== PCYT1A – Phosphate cytidylyltransferase 1, choline, alpha, Canis lupus ==

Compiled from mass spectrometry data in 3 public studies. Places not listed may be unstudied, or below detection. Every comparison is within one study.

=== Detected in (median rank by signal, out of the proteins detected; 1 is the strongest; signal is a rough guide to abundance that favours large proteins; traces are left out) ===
endothelial colony-forming cells: no. 2600 of 7200 (1 study)

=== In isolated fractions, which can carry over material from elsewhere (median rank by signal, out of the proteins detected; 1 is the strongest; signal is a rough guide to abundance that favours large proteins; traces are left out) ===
jejunum, mucus: no. 830 of 3500 (1 study)
duodenum, mucus: no. 920 of 3300 (1 study)

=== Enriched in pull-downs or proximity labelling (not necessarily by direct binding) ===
claudin 10b pull-down vs GFP alone [anti-GFP pull-downs from MDCK-C7 cells expressing tagged human claudins or GFP]: quantified only in Claudin 10b (n=4)